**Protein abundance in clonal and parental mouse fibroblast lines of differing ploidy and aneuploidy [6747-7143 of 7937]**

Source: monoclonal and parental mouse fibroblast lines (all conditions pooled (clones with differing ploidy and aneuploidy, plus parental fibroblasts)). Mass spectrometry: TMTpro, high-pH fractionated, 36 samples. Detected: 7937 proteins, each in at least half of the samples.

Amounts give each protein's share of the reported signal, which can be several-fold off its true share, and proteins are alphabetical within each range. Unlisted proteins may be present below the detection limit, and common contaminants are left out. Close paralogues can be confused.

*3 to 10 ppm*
symbol,description
1700017B05Rik,Uncharacterized protein
1810009N02Rik,Uncharacterized protein
2310061I04Rik,Uncharacterized protein
Abca6,ATP-binding cassette sub-family A member 6
Actr8,Actin-related protein 8
Adgra2,Adhesion G protein-coupled receptor A2
Adgrl1,submitted name: Adhesion G protein-coupled receptor L1
Ago3,Protein argonaute-3
Aldh3b2,Aldehyde dehydrogenase family 3 member B2
Alkbh8,tRNA (carboxymethyluridine(34)-5-O)-methyltransferase ALKBH8
Amotl1,submitted name: Angiomotin-like 1
Angpt4,submitted name: Angiopoietin 4
Ankrd52,Serine/threonine-protein phosphatase 6 regulatory ankyrin repeat subunit C
Ap1ar,submitted name: AP1AR
Ap5b1,AP-5 complex subunit beta-1
Aplf,Aprataxin and PNK-like factor
Arl4c,submitted name: Arl4c protein
Arvcf,Splicing regulator ARVCF
Asb8,Ankyrin repeat and SOCS box protein 8
Atp6v0d2,V-type proton ATPase subunit d 2
Azi2,5-azacytidine-induced protein 2
Bbs9,Protein PTHB1
BC004004,submitted name: cDNA sequence BC004004
Bicral,submitted name: BC032203 protein
Brf1,B-related factor 1
Brpf3,Bromodomain and PHD finger-containing protein 3
C1qtnf1,Complement C1q tumor necrosis factor-related protein 1
C1qtnf3,submitted name: C1q and tumor necrosis factor related protein 3
C1rl,Complement C1r subcomponent-like protein
Ca13,Carbonic anhydrase 13
Ccdc71l,submitted name: Coiled-coil domain containing 71 like
Ccna2,Cyclin-A2
Ccnd3,G1/S-specific cyclin-D3
Ccndbp1,Cyclin-D1-binding protein 1
Cdca8,Borealin
Cenpb,submitted name: Cenpb protein
Cenpu,Centromere protein U
Cep112,submitted name: Centrosomal protein 112
Cep68,Centrosomal protein of 68 kDa
Cep97,Centrosomal protein of 97 kDa
Cers4,Ceramide synthase 4
Ces1d,Carboxylesterase 1D
Cfap298,Cilia- and flagella-associated protein 298
Chd1l,Chromodomain-helicase-DNA-binding protein 1-like
Chka,Choline kinase alpha
Clca3a1,Calcium-activated chloride channel regulator 3A-1
Clock,Circadian locomoter output cycles protein kaput
Cmc1,COX assembly mitochondrial protein homolog
Cntln,Centlein
Col24a1,Collagen alpha-1(XXIV) chain
Crmp1,submitted name: Collapsin response mediator protein 1
Cry1,Cryptochrome-1
Ctnna2,Catenin alpha-2
Ctnnal1,Alpha-catulin
Cyp2f2,Cytochrome P450 2F2
Cyp4f13,"submitted name: Cytochrome P450, family 4, subfamily f, polypeptide 13"
Cyria,CYFIP-related Rac1 interactor A
Cyth2,Cytohesin-2
Dcaf11,DDB1- and CUL4-associated factor 11
Dennd5b,DENN domain-containing protein 5B
Dgcr8,Microprocessor complex subunit DGCR8
Dgke,Diacylglycerol kinase epsilon
Dgkq,Diacylglycerol kinase theta
Diaph3,submitted name: MKIAA4117 protein
Dock10,Dedicator of cytokinesis protein 10
Dock4,Dedicator of cytokinesis protein 4
Dok3,Docking protein 3
Dph6,Diphthine--ammonia ligase
Dsn1,Kinetochore-associated protein DSN1 homolog
Dusp23,Dual specificity protein phosphatase 23
Dxo,Decapping nuclease
Ebf3,Transcription factor COE3
Ece2,Endothelin-converting enzyme 2
Edrf1,submitted name: Erythroid differentiation regulatory factor 1
Eepd1,Endonuclease/exonuclease/phosphatase family domain-containing protein 1
Efcab14,EF-hand domain-containing protein
Elf1,ETS-related transcription factor Elf-1
Engase,Cytosolic endo-beta-N-acetylglucosaminidase
Erich1,submitted name: Glutamate rich 1
F11r,Junctional adhesion molecule A
Fam193a,"submitted name: Family with sequence homology 193, member A"
Fam193b,Protein FAM193B
Fam234b,Protein FAM234B
Fcrl2,"submitted name: Fc receptor-like S, scavenger receptor"
Fes,Tyrosine-protein kinase Fes/Fps
Fmod,Fibromodulin
Foxc1,Forkhead box protein C1
Fzd8,Frizzled-8
Galnt18,Polypeptide N-acetylgalactosaminyltransferase 18
Gas7,submitted name: Growth arrest specific 7
Gemin2,Gem-associated protein 2
Ggnbp2,Gametogenetin-binding protein 2
Gins1,DNA replication complex GINS protein PSF1
Glis3,submitted name: GLIS family zinc finger 3
Gm6710,submitted name: Predicted gene 14391
Gmcl1,BTB domain-containing protein
Gmip,GEM-interacting protein
Gng7,Guanine nucleotide-binding protein subunit gamma
Gon7,EKC/KEOPS complex subunit GON7
Gpalpp1,GPALPP motifs-containing protein 1
Gpcpd1,Glycerophosphocholine phosphodiesterase GPCPD1
Gprasp3,G protein-coupled receptor associated sorting protein 3
Gprc5a,"submitted name: G protein-coupled receptor, family C, group 5, member A"
Gps2,G protein pathway suppressor 2
Gramd1a,Protein Aster-A
Gtf2h2,General transcription factor IIH subunit
Hace1,E3 ubiquitin-protein ligase HACE1
Hdac10,Polyamine deacetylase HDAC10
Hk3,hexokinase
Hmces,Abasic site processing protein HMCES
Hoxc11,Homeobox protein Hox-C11
Hsd3b7,3 beta-hydroxysteroid dehydrogenase type 7
Hus1,Checkpoint protein HUS1
Ice2,Little elongation complex subunit 2
Il4r,Interleukin-4 receptor subunit alpha
Ino80c,INO80 complex subunit C
Ip6k1,Kinase
Irag1,"submitted name: Inositol 1,4,5-triphosphate receptor associated 1"
Ireb2,Iron-responsive element-binding protein 2
Isg15,submitted name: G1p2 protein
Isg20,Exonuclease domain-containing protein
Itpk1,Inositol-tetrakisphosphate 1-kinase
Jade3,submitted name: Jade family PHD finger 3
Jak2,Tyrosine-protein kinase JAK2
K3W4R0,"submitted name: Dynein, axonemal, heavy chain 17"
Kansl2,KAT8 regulatory NSL complex subunit 2
Kat2a,Histone acetyltransferase
Kat5,Histone acetyltransferase
Kctd15,BTB/POZ domain-containing protein KCTD15
Kif21b,Kinesin-like protein KIF21B
Klhl20,Kelch-like protein 20
Kmt5a,[histone H4]-lysine(20) N-methyltransferase
L1cam,Neural cell adhesion molecule L1
Lifr,Leukemia inhibitory factor receptor
Lpin2,phosphatidate phosphatase
Lrig3,Leucine-rich repeats and immunoglobulin-like domains protein 3
Lrrc42,Leucine-rich repeat-containing protein 42
Lsm14b,Protein LSM14 homolog B
Ltbp4,submitted name: Latent transforming growth factor beta binding protein 4
Lyrm2,LYR motif-containing protein 2
Lysmd3,LysM and putative peptidoglycan-binding domain-containing protein 3
Mafk,BZIP domain-containing protein
Map1lc3a,Microtubule-associated protein 1 light chain 3 alpha
Map2k5,Dual specificity mitogen-activated protein kinase kinase 5
Matn4,submitted name: Matrilin 4
Mblac1,Metallo-beta-lactamase domain-containing protein 1
Mcoln1,Mucolipin-1
Med11,Mediator of RNA polymerase II transcription subunit 11
Med21,Mediator of RNA polymerase II transcription subunit 21
Med26,Mediator of RNA polymerase II transcription subunit 26
Mettl15,12S rRNA N(4)-cytidine methyltransferase METTL15
Mettl27,Methyltransferase domain-containing protein
Mib2,E3 ubiquitin-protein ligase MIB2
Mical3,F-actin monooxygenase
Mid2,RING-type E3 ubiquitin transferase
Mif4gd,MIF4G domain-containing protein
Mindy4,Probable ubiquitin carboxyl-terminal hydrolase MINDY-4
Mitd1,MIT domain-containing protein 1
Mknk1,MAP kinase-interacting serine/threonine-protein kinase 1
Mogat2,2-acylglycerol O-acyltransferase 2
Mon1a,Vacuolar fusion protein MON1 homolog
Mospd3,Motile sperm domain-containing protein 3
Msl1,Male-specific lethal 1 homolog
Mtrr,Methionine synthase reductase
Mvb12b,Multivesicular body subunit 12B
Myh3,Myosin-3
Myl6b,Myosin light chain 6B
Nacad,NAC-alpha domain-containing protein 1
Nacc2,Nucleus accumbens-associated protein 2
Nbdy,submitted name: Negative regulator of P-body association
Nckap5l,Nck-associated protein 5-like
Ncoa4,Nuclear receptor coactivator 4
Nepro,Nucleolus and neural progenitor protein
Nfia,Nuclear factor 1
Nhlrc3,NHL repeat-containing protein 3
Nmi,submitted name: N-myc (And STAT) interactor
Npl,N-acetylneuraminate lyase
Nrbp2,Nuclear receptor-binding protein 2
Nt5dc1,5'-nucleotidase domain-containing protein 1
Nudt13,"NAD(P)H pyrophosphatase NUDT13, mitochondrial"
Nufip1,FMR1-interacting protein NUFIP1
Nusap1,Nucleolar and spindle-associated protein 1
Orc2,Origin recognition complex subunit 2
Otud3,OTU domain-containing protein 3
Ovca2,Esterase OVCA2
P4htm,"submitted name: Prolyl 4-hydroxylase, transmembrane (Endoplasmic reticulum)"
Paxip1,PAX-interacting protein 1
Pcdh19,Protocadherin-19
Pcgf6,Polycomb group RING finger protein 6
Pdgfc,Platelet-derived growth factor C
Pex26,Peroxisome assembly protein 26
Pgm2l1,"Glucose 1,6-bisphosphate synthase"
Phf23,PHD finger protein 23
Pigb,"GPI alpha-1,2-mannosyltransferase 3"
Pik3ap1,Phosphoinositide 3-kinase adapter protein 1
Pja1,RING-type E3 ubiquitin transferase
Pkd1,Polycystin-1
Pkp2,Plakophilin-2
Plcb4,"1-phosphatidylinositol 4,5-bisphosphate phosphodiesterase"
Plek,Pleckstrin
Plekha3,Pleckstrin homology domain-containing family A member 3
Plekho1,Pleckstrin homology domain-containing family O member 1
Pmf1,Polyamine-modulated factor 1
Pms2,Mismatch repair endonuclease PMS2
Pole,DNA polymerase epsilon catalytic subunit
Polg,DNA polymerase subunit gamma-1
Ppl,Periplakin
Ppp3cc,Serine/threonine-protein phosphatase
Ppp6r2,"submitted name: Protein phosphatase 6, regulatory subunit 2"
Prxl2a,Peroxiredoxin-like 2A
Psd3,submitted name: Pleckstrin and Sec7 domain containing 3
Psd4,PH and SEC7 domain-containing protein 4
Psen2,Presenilin
Psmf1,Proteasome inhibitor PI31 subunit
Pstpip2,F-BAR domain-containing protein
Pwwp3a,PWWP domain-containing DNA repair factor 3A
Pyroxd1,Pyridine nucleotide-disulfide oxidoreductase domain-containing protein 1
Q3TVP0,High mobility group protein HMG-I/HMG-Y
Q80WR5,UPF0688 protein C1orf174 homolog
Q8BGC1,UPF0489 protein C5orf22 homolog
Q8WUR0,Protein C19orf12 homolog
Rab3ip,submitted name: RAB3A interacting protein
Rab6b,submitted name: Rab6B
Ralgapa2,"submitted name: Ral GTPase activating protein, alpha subunit 2 (catalytic)"
Rarg,Retinoic acid receptor gamma
Rbm47,RNA-binding protein 47
Rbpms,RNA-binding protein with multiple splicing
Refbp2,submitted name: RNA and export factor binding protein 2
Relb,Transcription factor RelB
Rgs12,submitted name: Regulator of G-protein signaling 12
Rgs19,submitted name: Regulator of G-protein signaling 19
Ric8b,Chaperone Ric-8B
Rnf149,E3 ubiquitin-protein ligase RNF149
Rnf181,E3 ubiquitin-protein ligase RNF181
Rngtt,mRNA-capping enzyme
Rreb1,Ras-responsive element-binding protein 1
Rspo2,R-spondin-2
Rtf2,Replication termination factor 2
Rtl8b,submitted name: CAAX box 1 homolog A (Human)
Runx1t1,submitted name: RUNX1 translocation partner 1
Sac3d1,SAC3 domain-containing protein 1
Sarm1,NAD(+) hydrolase SARM1
Sbno2,Protein strawberry notch homolog 2
Scamp3,Secretory carrier-associated membrane protein
Sec61g,Protein transport protein Sec61 subunit gamma
Sgf29,SAGA-associated factor 29
Sh3bp5,SH3 domain-binding protein 5
Sh3bp5l,SH3 domain-binding protein 5-like
Shq1,Protein SHQ1 homolog
Shroom1,Protein Shroom1
Shroom2,submitted name: SHROOM2
Sirt3,NAD-dependent protein deacetylase sirtuin-3
Sirt7,NAD-dependent protein deacetylase sirtuin-7
Slc25a25,Mitochondrial adenyl nucleotide antiporter SLC25A25
Slc35b1,Solute carrier family 35 member B1
Slc39a1,Zinc transporter ZIP1
Slc4a4,Anion exchange protein
Slc9a8,Sodium/hydrogen exchanger 8
Smcr8,Guanine nucleotide exchange protein SMCR8
Sned1,"submitted name: Sushi, nidogen and EGF-like domains 1"
Sntb1,Beta-1-syntrophin
Socs6,Suppressor of cytokine signaling 6
Sowahc,Ankyrin repeat domain-containing protein SOWAHC
Sox5,submitted name: SRY (sex determining region Y)-box 5
Spire1,submitted name: Spire type actin nucleation factor 1
Spta1,"Spectrin alpha chain, erythrocytic 1"
Srek1ip1,Protein SREK1IP1
St3gal4,"CMP-N-acetylneuraminate-beta-galactosamide-alpha-2,3-sialyltransferase 4"
Stk19,Serine/threonine-protein kinase 19
Stk38l,Serine/threonine-protein kinase 38-like
Stxbp4,Syntaxin-binding protein 4
Tab2,TGF-beta-activated kinase 1 and MAP3K7-binding protein 2
Taf10,Transcription initiation factor TFIID subunit 10
Tagln3,Transgelin-3
Tango6,Transport and Golgi organization protein 6 homolog
Tbc1d1,TBC1 domain family member 1
Tbc1d25,TBC1 domain family member 25
Tbc1d31,TBC1 domain family member 31
Tbp,TATA-box-binding protein
Tceal3,Transcription elongation factor A protein-like 3
Tdp2,Tyrosyl-DNA phosphodiesterase 2
Tead3,submitted name: Tead3 protein
Tef,Thyrotroph embryonic factor
Tenm4,Teneurin-4
Terf1,Telomeric repeat-binding factor 1
Tex30,Testis-expressed protein 30
Tex9,submitted name: Testis expressed gene 9
Tfb1m,"Dimethyladenosine transferase 1, mitochondrial"
Tgfbi,Transforming growth factor-beta-induced protein ig-h3
Tlr3,TIR domain-containing protein
Tm2d3,TM2 domain-containing protein 3
Tmem175,Endosomal/lysosomal proton channel TMEM175
Tmem185b,Transmembrane protein 185B
Tmem231,Transmembrane protein 231
Tmem47,Transmembrane protein 47
Tmem94,submitted name: Transmembrane protein 94
Tnfrsf10b,Tumor necrosis factor receptor superfamily member 10B
Tnfrsf1a,Tumor necrosis factor receptor superfamily member 1A
Tnks,Poly [ADP-ribose] polymerase tankyrase-1
Tomm40l,Mitochondrial import receptor subunit TOM40B
Top3a,DNA topoisomerase
Tor2a,Torsin-2A
Tpcn2,submitted name: Two pore segment channel 2
Tpgs1,submitted name: Gene trap ROSA b-geo 22
Traf3ip1,submitted name: TRAF3 interacting protein 1
Traf3ip2,submitted name: TRAF3 interacting protein 2
Traf4,TNF receptor-associated factor 4
Trim11,E3 ubiquitin-protein ligase TRIM11
Trim27,RING-type E3 ubiquitin transferase
Trmt11,tRNA (guanine(10)-N2)-methyltransferase homolog
Tsc22d3,TSC22 domain family protein 3
Tsen2,tRNA-splicing endonuclease subunit Sen2
Tspyl1,Testis-specific Y-encoded-like protein 1
Ttf2,Transcription termination factor 2
Ttk,Dual specificity protein kinase TTK
Ttpal,Alpha-tocopherol transfer protein-like
Tubgcp6,Gamma-tubulin complex component 6
Tysnd1,Peroxisomal leader peptide-processing protease
Ube3b,Ubiquitin-protein ligase E3B
Ubl3,Ubiquitin-like protein
Uchl4,Ubiquitin carboxyl-terminal hydrolase
Unc93b1,Protein unc-93 homolog B1
Uqcc4,Ubiquinol-cytochrome c reductase complex assembly factor 4
USF1,Upstream stimulatory factor 1
Usp32,Ubiquitin carboxyl-terminal hydrolase 32
Usp9y,Ubiquitin carboxyl-terminal hydrolase 9Y
Vangl2,submitted name: MKIAA1215 protein
Vhl,von Hippel-Lindau disease tumor suppressor
Vsnl1,Visinin-like protein 1
Wdtc1,WD and tetratricopeptide repeats protein 1
Wrap53,Telomerase Cajal body protein 1
Wrn,Bifunctional 3'-5' exonuclease/ATP-dependent helicase WRN
Xaf1,XIAP-associated factor 1
Xpnpep2,"submitted name: X-prolyl aminopeptidase (aminopeptidase P) 2, membrane-bound"
Z4YJJ5,Ubiquitin carboxyl-terminal hydrolase CYLD
Zbtb14,Zinc finger and BTB domain-containing protein 14
Zbtb38,submitted name: CtBP-interacting BTB zinc finger protein
Zbtb7b,submitted name: Zinc finger and BTB domain containing 7B
Zdhhc8,Palmitoyltransferase
Zfand3,AN1-type zinc finger protein 3
Zfp358,submitted name: Zinc finger protein 358
Zfp395,submitted name: Zinc finger protein 395
Zfp428,submitted name: Zinc finger protein 428
Zfp512b,submitted name: MKIAA1196 protein
Zfp532,submitted name: Zinc finger protein 532
Zfp91,E3 ubiquitin-protein ligase ZFP91
Znf280d,Zinc finger protein 280D
Znf48,Zinc finger protein 48
Znf652,Zinc finger protein 652
Znf787,Zinc finger protein 787
Zrsr2-ps1,submitted name: U2 small nuclear ribonucleoprotein auxiliary factor (U2AF) related protein

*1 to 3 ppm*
symbol,name
Adamts2,A disintegrin and metalloproteinase with thrombospondin motifs 2
Agtpbp1,Cytosolic carboxypeptidase 1
Akr1c14,submitted name: 3-alpha-hydroxysteroid dehydrogenase type 1
Avl9,Late secretory pathway protein AVL9 homolog
C5ar1,C5a anaphylatoxin chemotactic receptor 1
Cenpp,Centromere protein P
Cpxm2,submitted name: Carboxypeptidase X 2 (M14 family)
Dsel,Dermatan-sulfate epimerase-like protein
Entpd4,Ectonucleoside triphosphate diphosphohydrolase 4
Fbxo10,F-box only protein 10
Gabarapl1,Gamma-aminobutyric acid receptor-associated protein-like 1
Grpel2,GrpE protein homolog
Gtpbp2,submitted name: GTP binding protein 2
H-2D,"submitted name: Histocompatibility 2, D region locus L"
H2-Q8,"H-2 class I histocompatibility antigen, Q8 alpha chain"
Ifngr1,Interferon gamma receptor 1
Klhdc10,Kelch domain-containing protein 10
Mef2a,Myocyte-specific enhancer factor 2A
Mgme1,Mitochondrial genome maintenance exonuclease 1
Mks1,"submitted name: Meckel syndrome, type 1"
Mttp,Microsomal triglyceride transfer protein large subunit
Mzt2,Mitotic-spindle organizing protein 2
Ndst2,Bifunctional heparan sulfate N-deacetylase/N-sulfotransferase 2
Nsmaf,Protein FAN
Pclaf,PCNA-associated factor
Pigq,"submitted name: Phosphatidylinositol glycan anchor biosynthesis, class Q"
Pole4,DNA polymerase epsilon subunit 4
Polr1d,submitted name: Polymerase (RNA) I polypeptide D
Polr2l,"DNA-directed RNA polymerases I, II, and III subunit RPABC5"
Q9EQV0,submitted name: A1(XI) collagen
Rac2,Ras-related C3 botulinum toxin substrate 2
Rad18,RING-type E3 ubiquitin transferase
Rnasel,"submitted name: Ribonuclease L (2', 5'-oligoisoadenylate synthetase-dependent)"
Rnf26,submitted name: Rnf26 protein
Scd2,Stearoyl-CoA desaturase 2
Setx,Probable helicase senataxin
Slc20a1,Sodium-dependent phosphate transporter 1
Tceal9,Transcription elongation factor A protein-like 9
Tceanc2,Transcription elongation factor A N-terminal and central domain-containing protein 2
Tmem132a,Transmembrane protein 132A
Topors,E3 ubiquitin-protein ligase Topors
Tpra1,Transmembrane protein adipocyte-associated 1
Vcf1,"submitted name: Family with sequence similarity 104, member A"
Vsig10,V-set and immunoglobulin domain-containing protein 10
Zbtb34,submitted name: MKIAA1993 protein
Zzz3,ZZ-type zinc finger-containing protein 3